G3BP1 (G3BP stress granule assembly factor 1), Chlorocebus sabaeus

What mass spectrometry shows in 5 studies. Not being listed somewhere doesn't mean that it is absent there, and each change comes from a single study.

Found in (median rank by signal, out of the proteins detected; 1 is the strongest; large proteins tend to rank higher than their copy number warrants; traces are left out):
COS-7 cells | no. 910 of 7900 (1 study)
Vero E6 cells (Chlorocebus sabaeus with Severe acute respiratory syndrome coronavirus 2) | no. 870 of 4300 (4 studies, 420 to 2500)
Vero E6 cells | no. 1300 of 5100 (2 studies, 320 to 2300)